== Bacteroides thetaiotaomicron BT_3960, Alpha-1,2-mannosidase-like protein ==

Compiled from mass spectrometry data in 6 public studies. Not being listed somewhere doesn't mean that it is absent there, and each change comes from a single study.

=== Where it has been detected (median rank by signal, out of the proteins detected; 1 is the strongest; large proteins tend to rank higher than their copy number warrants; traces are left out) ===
- cultured cells (Bacteroides thetaiotaomicron with Agathobacter rectalis)  #710 of 2000 (1 study)
- cultured cells  #850 of 2000 (3 studies, 670 to 950)

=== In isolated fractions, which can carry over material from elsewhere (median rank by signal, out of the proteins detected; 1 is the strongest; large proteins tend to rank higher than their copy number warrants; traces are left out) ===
- cultured cells, outer membrane vesicles  #54 of 760 (1 study)
- cultured cells, membranes  #380 of 3200 (1 study)

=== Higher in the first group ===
- Bacteroides thetaiotaomicron VPI-5482 cultures in minimal medium; egg-white protein vs glucose as sole carbon source: 3.6x (n=3)
- Bacteroides thetaiotaomicron VPI-5482 cultures in minimal medium; egg-white protein vs yeast protein as sole carbon source: quantified only in Egg white (n=4)
- Bacteroides thetaiotaomicron grown anaerobically in mGAM medium; co-culture with Agathobacter rectalis vs mono-culture: 1.6x (n=4)

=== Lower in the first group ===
- outer membrane vesicles from cultures of Bacteroides thetaiotaomicron VPI-5482; glucose-6-phosphate dehydrogenase (BT1221) deletion vs wild type: 6x (n=5)
- whole cells of Bacteroides thetaiotaomicron VPI-5482; BT1221 (G6PDH) deletion vs wild type: 2.4x (n=6)